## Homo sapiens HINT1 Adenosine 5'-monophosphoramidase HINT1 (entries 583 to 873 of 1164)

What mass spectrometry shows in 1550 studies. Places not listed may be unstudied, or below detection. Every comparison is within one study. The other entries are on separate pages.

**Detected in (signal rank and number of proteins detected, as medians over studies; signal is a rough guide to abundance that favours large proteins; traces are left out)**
- BT-549 cells; no. 910 of 5900 (4 studies, 140 to 1700)
- cardiac fibroblasts; no. 670 of 3200 (2 studies, 620 to 720)
- iPSC-derived macrophages; no. 800 of 4500 (4 studies, 510 to 1200)
- lateral ganglionic eminence; no. 330 of 770 (1 study)
- kidney; no. 650 of 3000 (9 studies, middle half 370 to 800)
- HT-29 cells; no. 1000 of 7100 (6 studies, 360 to 3100)
- terminal ileum; no. 470 of 1500 (1 study)
- platelets; no. 680 of 3100 (7 studies, 300 to 2100)
- cytotrophoblast progenitor cells; no. 660 of 2900 (1 study)
- granulosa cells; no. 770 of 4000 (4 studies, 500 to 2000)
- bile; no. 550 of 2000 (2 studies, 520 to 580)
- SF188 cells; no. 650 of 2800 (1 study)
- colon submucosa/wall; no. 680 of 3000 (1 study)
- dorsal subventricular zone; no. 340 of 770 (1 study)
- HEK293T cells (Homo sapiens with Human immunodeficiency virus 1); no. 350 of 800 (1 study)
- Ewing sarcoma xenograft tumors (Homo sapiens with Mus musculus); no. 930 of 5600 (1 study)
- proximal colon; no. 490 of 1600 (1 study)
- exocrine pancreas; no. 950 of 5800 (2 studies, 680 to 1200)
- T47D cells; no. 810 of 4300 (8 studies, middle half 540 to 1500)
- limbal epithelial stem cells; no. 800 of 4100 (1 study)
- distal colon; no. 490 of 1600 (1 study)
- NCI-H929 cells; no. 1200 of 8500 (1 study)
- anus; no. 630 of 2600 (1 study)
- bone marrow reticulocytes; no. 520 of 1700 (1 study)
- T24 cells; no. 830 of 4400 (4 studies, 620 to 2200)
- OCI cells; no. 680 of 2900 (1 study)
- lung; no. 720 of 3200 (10 studies, middle half 350 to 1300)
- meningioma; no. 590 of 2100 (1 study)
- CD4+ T cells; no. 920 of 5200 (4 studies, 360 to 3300)
- left atrial appendage; no. 600 of 2200 (1 study)
- neutrophils; no. 690 of 2900 (5 studies, 230 to 1500)
- metastatic tumor; no. 580 of 2100 (1 study)
- OV81.2 cells; no. 1100 of 7200 (1 study)
- lymph node; no. 580 of 2000 (1 study)
- ovarian carcinoma; no. 850 of 4400 (1 study)
- cerebellar white matter; no. 380 of 890 (1 study)
- SK-BR-3 cells; no. 970 of 5600 (3 studies, 180 to 3000)
- podocytes; no. 640 of 2400 (1 study)
- glomerulus; no. 560 of 1800 (3 studies, 500 to 640)
- epithelial cells; no. 700 of 2900 (1 study)
- OECM-1 cells; no. 1100 of 6700 (1 study)
- MRC-5 cells; no. 780 of 3500 (3 studies, 660 to 1300)
- NCI-H838 cells; no. 740 of 3100 (1 study)
- NT2 cells; no. 1000 of 6100 (2 studies, 120 to 2000)
- liver sinusoidal endothelial cells; no. 1100 of 6800 (1 study)
- skeletal muscle interstitial fluid; no. 260 of 380 (1 study)
- breast; no. 680 of 2600 (5 studies, 540 to 1800)
- HEL92.1.7 cells; no. 1000 of 5800 (1 study)
- macrophages; no. 830 of 3900 (1 study)
- articular cartilage; no. 830 of 3800 (2 studies, 410 to 1200)
- U937 cells; no. 980 of 5400 (6 studies, 570 to 2300)
- coronary artery; no. 400 of 880 (1 study)
- T2 cells; no. 930 of 4700 (1 study)
- amniotic fluid cells; no. 700 of 2700 (1 study)
- gastric cancer cell lines; no. 1200 of 7500 (1 study)
- trigeminal ganglion; no. 660 of 2300 (1 study)
- ReN-derived astrocytes; no. 670 of 2300 (1 study)
- stratum corneum; no. 820 of 3500 (1 study)
- blood neutrophils; no. 820 of 3500 (10 studies, middle half 510 to 1200)
- DKFZ-BT66 cells; no. 1000 of 5700 (1 study)
- pericytes; no. 1100 of 6500 (1 study)
- SW480 and SW620 cells; no. 840 of 3700 (1 study)
- myotubes; no. 700 of 2500 (3 studies, 250 to 2100)
- placenta; no. 620 of 2000 (2 studies, 610 to 640)
- PeTa cells; no. 850 of 3700 (1 study)
- OMM2.3 cells; no. 810 of 3300 (1 study)
- jejunal mucosa; no. 1100 of 6400 (1 study)
- CD3+ T cells; no. 790 of 3100 (1 study)
- peripheral blood mononuclear cells; no. 1100 of 5900 (5 studies, 250 to 2100)
- liver spheroids; no. 860 of 3700 (2 studies, 820 to 910)
- A549 cells (Homo sapiens with Human adenovirus C serotype 5); no. 1100 of 5600 (1 study)
- jejunal enterocytes; no. 1100 of 6200 (1 study)
- skin; no. 700 of 2400 (14 studies, middle half 440 to 1200)
- blood serum; no. 520 of 1300 (1 study)
- H441 cells; no. 1200 of 7600 (3 studies, 1200 to 1400)
- CaOV3 cells; no. 1000 of 5000 (1 study)
- HEK293T cells (Homo sapiens with Human immunodeficiency virus 2); no. 410 of 820 (1 study)
- iPSC-derived retinal pigment epithelium; no. 1300 of 7600 (1 study)
- AC16 cells (Homo sapiens with Severe acute respiratory syndrome coronavirus 2); no. 960 of 4400 (1 study)
- brainstem; no. 920 of 4000 (1 study)
- C-28/I2 cells; no. 900 of 3800 (1 study)
- dermis; no. 700 of 2300 (3 studies, 560 to 1100)
- EGI-1 cells; no. 1100 of 5800 (1 study)
- honeycomb cyst airway; no. 890 of 3500 (1 study)
- pluripotent stem cells; no. 1100 of 5600 (1 study)
- jejunal enteroids; no. 1200 of 6700 (1 study)
- low-density neutrophils; no. 860 of 3200 (1 study)
- myospheres; no. 740 of 2500 (1 study)
- fibroblasts; no. 1200 of 6800 (5 studies, 370 to 3400)
- lung alveoli; no. 620 of 1700 (1 study)
- KMS-34 cells; no. 1000 of 4700 (1 study)
- endothelial cells; no. 780 of 2700 (2 studies, 560 to 1000)
- HSC-6 cells; no. 860 of 3200 (1 study)
- adrenal gland; no. 1200 of 6300 (3 studies, 920 to 2600)
- BT-474 cells; no. 1200 of 5800 (4 studies, 400 to 2000)
- HCA2 fibroblasts; no. 680 of 2000 (1 study)
- placental villi (Homo sapiens with Zika virus); no. 870 of 3200 (1 study)
- metastatic pancreatic ductal adenocarcinoma tumor; no. 1300 of 7000 (1 study)
- ES-2 cells; no. 1100 of 4800 (1 study)
- follicular fluid; no. 480 of 980 (1 study)
- gingiva; no. 580 of 1400 (1 study)
- WaGa cells (Homo sapiens with Merkel cell polyomavirus); no. 1000 of 4200 (1 study)
- cardiac microtissue; no. 900 of 3300 (1 study)
- H292 cells; no. 640 of 1700 (1 study)
- ARPE-19 cells; no. 1300 of 6600 (2 studies, 170 to 2400)
- cartilage chondrocytes; no. 880 of 3100 (1 study)
- HCC38 cells; no. 490 of 960 (1 study)
- stem cell-derived cardiomyocyte aggregates; no. 990 of 4000 (1 study)
- sonicate fluid; no. 680 of 1900 (2 studies, 350 to 1000)
- brown adipocytes; no. 880 of 3100 (1 study)
- HK-2 cells (Homo sapiens with Severe acute respiratory syndrome coronavirus 2); no. 1000 of 4300 (1 study)
- JHOC-5 cells; no. 1300 of 6900 (2 studies, 1100 to 1500)
- HSMM-C3 cells; no. 1000 of 4100 (1 study)
- luminal progenitor cells; no. 1200 of 5800 (1 study)
- cortex-derived Silk-Ovarioids; no. 390 of 580 (1 study)
- BT-20 cells; no. 1200 of 6000 (2 studies, 430 to 2100)
- neural stem cells; no. 1500 of 8400 (2 studies, 240 to 2700)
- OCI-AML3 cells; no. 1100 of 4300 (3 studies, 520 to 1200)
- fibroblastic foci; no. 840 of 2700 (1 study)
- carotid artery; no. 750 of 2200 (1 study)
- lens; no. 510 of 980 (1 study)
- HFF-1 cells (Homo sapiens with Human betaherpesvirus 5); no. 1200 of 5100 (1 study)
- Huh7 cells (Homo sapiens with Dengue virus); no. 700 of 1800 (1 study)
- HT-1080 cells; no. 1200 of 5000 (5 studies, 170 to 1400)
- vertebra bone marrow; no. 1200 of 5400 (1 study)
- placental villi; no. 960 of 3200 (1 study)
- ileum; no. 1000 of 3500 (1 study)
- saliva; no. 500 of 860 (4 studies, 310 to 620)
- Tig120 fibroblasts; no. 1000 of 3500 (1 study)
- MRC-5 cells (Homo sapiens with Simian adenovirus Y25 with Severe acute respiratory syndrome coronavirus 2); no. 1300 of 5900 (1 study)
- breast tumor; no. 1000 of 3700 (8 studies, middle half 450 to 2000)
- hepatic stellate cells; no. 1400 of 6400 (1 study)
- SU.86.86 cells; no. 1500 of 7900 (1 study)
- kidney tubules; no. 1200 of 5000 (1 study)
- pheochromocytoma cells; no. 1100 of 3600 (1 study)
- epiretinal membrane; no. 600 of 1200 (1 study)
- iPSC-derived astrocytes; no. 1500 of 6800 (4 studies, 410 to 3300)
- astrocytes (Homo sapiens with Severe acute respiratory syndrome coronavirus 2); no. 1300 of 5600 (1 study)
- chronic lymphocytic leukemia cells; no. 1100 of 3800 (3 studies, 640 to 1500)
- dentate gyrus; no. 1200 of 4900 (1 study)
- bone marrow stromal stem cells; no. 1100 of 3700 (1 study)
- IGROV1 cells; no. 1300 of 5200 (1 study)
- OE19 cells; no. 1000 of 3200 (1 study)
- Burkitt lymphoma tumor; no. 1300 of 4900 (1 study)
- small airway; no. 930 of 2600 (1 study)
- retinal pigment epithelium; no. 1500 of 7100 (1 study)
- pancreatic stellate cells; no. 940 of 2600 (2 studies, 99 to 1800)
- PSN1 cells; no. 1700 of 8900 (1 study)
- iPS cells; no. 1100 of 3400 (5 studies, 560 to 1200)
- HFFF2 cells (Homo sapiens with Human betaherpesvirus 5); no. 1500 of 6800 (1 study)
- skin tumor; no. 1500 of 6500 (1 study)
- HFFF2 cells; no. 1500 of 6700 (1 study)
- hCMEC/D3 cells; no. 1400 of 5500 (2 studies, 780 to 2000)
- MCF7-TR cells; no. 660 of 1300 (1 study)
- D283 Med cells; no. 1800 of 9600 (1 study)
- exocrine pancreas parenchyma; no. 920 of 2500 (1 study)
- U1 cells (Homo sapiens with Human immunodeficiency virus 1); no. 1500 of 6400 (1 study)
- NCI-H292 cells; no. 840 of 2000 (1 study)
- infected red blood cells (Plasmodium falciparum with Homo sapiens); no. 820 of 1900 (1 study)
- mature scar; no. 700 of 1400 (1 study)
- blood platelets; no. 830 of 1900 (3 studies, 480 to 1300)
- embryonic stem cells; no. 1600 of 7100 (6 studies, 160 to 2600)
- esophageal epithelium; no. 940 of 2500 (1 study)
- uterine fluid; no. 930 of 2400 (1 study)
- gingival crevicular fluid; no. 560 of 880 (1 study)
- pancreatic ductal adenocarcinoma cells; no. 720 of 1400 (1 study)
- upper respiratory tract swabs (Homo sapiens with Severe acute respiratory syndrome coronavirus 2); no. 660 of 1200 (1 study)
- fibroblasts (Homo sapiens with human cytomegalovirus); no. 1500 of 6600 (1 study)
- patient-derived tumoroids; no. 1600 of 6600 (1 study)
- NUGC cells; no. 910 of 2200 (1 study)
- A549-hACE2 cells; no. 1600 of 6700 (1 study)
- tumor pericytes; no. 1500 of 5600 (1 study)
- placenta barrier model; no. 1600 of 7000 (1 study)
- iPSC-derived neural stem cells (Homo sapiens with Zika virus); no. 760 of 1500 (1 study)
- WI-38 cells; no. 990 of 2500 (1 study)
- thyroid; no. 880 of 1900 (3 studies, 540 to 1100)
- dermal lymphatic endothelial cells; no. 1400 of 4600 (1 study)
- iPSC-derived microglia; no. 1400 of 4800 (4 studies, 600 to 3200)
- cultured breast cell line; no. 1700 of 6900 (1 study)
- A549-hACE2 cells (Homo sapiens with Severe acute respiratory syndrome coronavirus 2); no. 1600 of 6700 (1 study)
- HaCaT cells (Homo sapiens with Human alphaherpesvirus 1); no. 1500 of 5800 (1 study)
- prostate tumor xenograft; no. 780 of 1500 (1 study)
- cerebrospinal fluid; no. 640 of 1000 (1 study)
- intracellular in epithelial cells (Pseudomonas aeruginosa with Homo sapiens); no. 1300 of 4200 (1 study)
- KYSE-270 cells; no. 1800 of 8300 (1 study)
- HK-2 cells; no. 1400 of 4600 (2 studies, 810 to 2000)
- olfactory mucosa; no. 1200 of 3300 (1 study)
- sural nerve; no. 620 of 920 (1 study)
- CHLA-266 cells; no. 1100 of 2700 (1 study)
- HFE145 cells; no. 1000 of 2400 (1 study)
- temporal cortex; no. 1400 of 4800 (2 studies, 1000 to 1900)
- stem cell-derived cerebral organoids; no. 1600 of 5600 (1 study)
- heart; no. 1100 of 2800 (5 studies, 340 to 1200)
- A549 cells (Homo sapiens with Simian adenovirus Y25 with Severe acute respiratory syndrome coronavirus 2); no. 1700 of 6400 (1 study)
- Hs 578T cells; no. 1600 of 5600 (2 studies, 1200 to 2000)
- lymph node perfusate; no. 820 of 1500 (1 study)
- KURAMOCHI cells; no. 1500 of 5100 (1 study)
- nasal mucosa; no. 1100 of 2400 (2 studies, 390 to 1700)
- lymphoblastoid cells; no. 1300 of 3600 (2 studies, 700 to 1900)
- iPSC-derived neural stem cells (Homo sapiens with Dengue virus); no. 860 of 1500 (1 study)
- RMG-1 cells; no. 1100 of 2500 (1 study)
- MEL202 R625G-DEG cells; no. 2000 of 7900 (1 study)
- Patu-T cells; no. 1200 of 2800 (1 study)
- KM12 cells; no. 1700 of 5500 (2 studies, 1400 to 1900)
- kidney tubulointerstitium; no. 1900 of 6800 (1 study)
- BJ fibroblasts; no. 1100 of 2500 (1 study)
- iPSC-derived neural stem cells; no. 890 of 1500 (1 study)
- urine; no. 1100 of 2200 (3 studies, 570 to 1600)
- HFFF-TERT fibroblasts; no. 1900 of 6900 (2 studies, 1700 to 2200)
- MKN45 cells; no. 1200 of 2400 (1 study)
- HFFF-TERT fibroblasts (Homo sapiens with Vaccinia virus); no. 2000 of 6900 (2 studies, 1800 to 2200)
- LN-229 cells; no. 1100 of 2000 (2 studies, 270 to 1900)
- cervical squamous cell carcinoma cells; no. 1900 of 6300 (1 study)
- valve interstitial cells; no. 2100 of 7600 (1 study)
- K029A cells; no. 2000 of 6600 (1 study)
- urothelial cells (Homo sapiens with BK polyomavirus); no. 2100 of 7500 (1 study)
- fibroblasts (Homo sapiens with Human betaherpesvirus 5); no. 2000 of 6900 (1 study)
- SUIT-2.028 cells; no. 1000 of 1700 (1 study)
- astrocytes (Homo sapiens with Human immunodeficiency virus 1 with Severe acute respiratory syndrome coronavirus 2); no. 1800 of 5600 (1 study)
- 143B cells; no. 1700 of 4500 (1 study)
- urothelial cells; no. 2200 of 7500 (1 study)
- THP-1 macrophages (Homo sapiens with Vaccinia virus); no. 2100 of 7200 (1 study)
- prostate cancer cells; no. 2300 of 8400 (2 studies, 340 to 4200)
- RH36 cells; no. 1600 of 4300 (1 study)
- pancreatic stroma; no. 1100 of 2000 (1 study)
- SCC-25 cells; no. 1400 of 3300 (1 study)
- iris; no. 1300 of 2800 (1 study)
- sputum; no. 1200 of 2200 (2 studies, 730 to 1700)
- trophectoderm-like cells; no. 2400 of 8600 (1 study)
- MCF7 and T47D cells; no. 2200 of 7400 (1 study)
- GSC456 glioblastoma stem cells; no. 2200 of 7000 (1 study)
- bile duct; no. 1400 of 2800 (2 studies, 350 to 2500)
- HCCLM3 cells; no. 2100 of 5800 (1 study)
- iPSC-derived endothelial cells; no. 2200 of 6700 (1 study)
- Huh7 cells (Homo sapiens with MERS coronavirus); no. 2300 of 6900 (1 study)
- iPSC-derived cardiomyocyte differentiation culture; no. 1800 of 4400 (1 study)
- BPH1 cells; no. 1100 of 1600 (1 study)
- GP2d cells; no. 2200 of 6200 (1 study)
- NIH:OVCAR-3 cells; no. 2000 of 4900 (1 study)
- intermediate monocytes; no. 1800 of 4100 (1 study)
- mammary xenograft tumor (Homo sapiens with Mus musculus); no. 2500 of 8100 (1 study)
- aortic valve; no. 1800 of 3800 (1 study)
- mitral valve; no. 1600 of 3000 (1 study)
- epithelium overlying fibroblastic foci; no. 1500 of 2500 (1 study)
- midbrain organoids; no. 1900 of 4400 (2 studies, 660 to 3200)
- mammary epithelial and breast cancer cell lines; no. 1900 of 4300 (1 study)
- iPSC-derived neural cells; no. 2700 of 8300 (1 study)
- NCI-H1568 cells; no. 2500 of 7200 (1 study)
- NUGC-4 cells; no. 1500 of 2300 (1 study)
- tumor; no. 2400 of 6200 (1 study)
- iPSC-derived neuronal cells; no. 2700 of 7600 (1 study)
- MDA-MB-231-LM2 cells; no. 2400 of 5600 (1 study)
- HFFF-TERT fibroblasts (Homo sapiens with Human betaherpesvirus 5); no. 2600 of 7000 (2 studies, 2400 to 2900)
- HFFF-TERT fibroblasts (Homo sapiens with human cytomegalovirus); no. 2400 of 5800 (1 study)
- OV231 cells; no. 2700 of 7200 (1 study)
- HMC3 cells; no. 2900 of 8100 (2 studies, 2400 to 3400)
- bladder cancer cell lines; no. 2300 of 4900 (1 study)
- OCI-Ly1 cells; no. 3000 of 7900 (1 study)
- mesangial cells; no. 2800 of 6800 (1 study)
- monocytes (Homo sapiens with Zika virus); no. 1800 of 2800 (1 study)
- TEX cells; no. 2800 of 6800 (1 study)
- proximal tubular epithelial cells; no. 2800 of 6400 (1 study)
- A673 cells; no. 2700 of 5900 (2 studies, 1500 to 3800)
- LM2 cells; no. 3000 of 7400 (1 study)
- renal proximal tubular epithelial cells (Homo sapiens with BK polyomavirus); no. 3000 of 7500 (1 study)
- PEO1 cells; no. 2800 of 6300 (1 study)
- renal proximal tubular epithelial cells; no. 3000 of 7500 (1 study)
- 3D bone model; no. 2100 of 3300 (1 study)
- ABC-1 cells; no. 2100 of 3300 (1 study)
- 1BR3-hTERT cells; no. 3200 of 7400 (1 study)
- occipital artery; no. 2400 of 4200 (1 study)
- ovarian clear cell carcinoma cells; no. 2900 of 6100 (1 study)
- synovial membrane; no. 3200 of 7000 (1 study)
- KBM-7 cells; no. 3300 of 7500 (1 study)
- fibroblasts (Homo sapiens with Murine respirovirus); no. 3400 of 7300 (1 study)
- craniopharyngioma; no. 2400 of 3600 (1 study)
- NALM-6 cells; no. 3700 of 8100 (1 study)
- embryoid bodies; no. 3700 of 7200 (1 study)
- pleura; no. 3300 of 5500 (1 study)
- thoracic aorta; no. 3700 of 6800 (1 study)
- HLE-B3 cells; no. 3000 of 4600 (1 study)
- osteosarcoma cells; no. 3800 of 7100 (1 study)
- testis; no. 3600 of 5700 (1 study)
- N/TERT-1 keratinocytes; no. 4200 of 6900 (1 study)
- osteoblasts; no. 4500 of 7100 (1 study)
- giant cell tumor of bone cells; no. 4600 of 7000 (1 study)

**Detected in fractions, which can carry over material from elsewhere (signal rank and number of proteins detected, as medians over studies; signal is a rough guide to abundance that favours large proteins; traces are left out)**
- seminal plasma, extracellular vesicles; no. 46 of 2200 (1 study)
- HEK293 cells, cytosol; no. 82 of 3500 (1 study)
- hippocampus, lysis buffer extract; no. 120 of 4300 (1 study)
- pancreatic cells, culture medium; no. 35 of 370 (1 study)
- MCF7 cells, cytosol; no. 54 of 810 (1 study)